Title: 14-3-3-like protein A (GF14A), Glycine max

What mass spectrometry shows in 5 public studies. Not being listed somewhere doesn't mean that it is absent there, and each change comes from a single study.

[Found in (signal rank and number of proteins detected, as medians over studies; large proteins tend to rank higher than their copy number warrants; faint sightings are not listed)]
• leaf  rank 500 of 1800 (2 studies, 460 to 540)
• root  rank 2300 of 5500 (1 study)

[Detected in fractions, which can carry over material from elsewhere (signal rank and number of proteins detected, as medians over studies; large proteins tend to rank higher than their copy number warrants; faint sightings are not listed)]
• root nodule, mitochondria  rank 310 of 2600 (1 study)

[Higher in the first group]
• leaves of soybean plants (Glycine max) | Tetranychus urticae infestation (21 days) vs not infested | 13-fold (n=3)